Title: Os01g0121700, Os01g0121700 protein in Oryza sativa

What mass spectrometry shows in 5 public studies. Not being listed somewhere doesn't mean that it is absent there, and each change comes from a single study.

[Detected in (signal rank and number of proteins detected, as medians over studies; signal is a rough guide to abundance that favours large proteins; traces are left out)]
leaf: #3400 of 7700 (4 studies, 1400 to 3900)
shoot (Oryza sativa with Rhizoctonia solani): #2700 of 4300 (1 study)
shoot: #2800 of 4300 (1 study)
seed: #3800 of 6000 (1 study)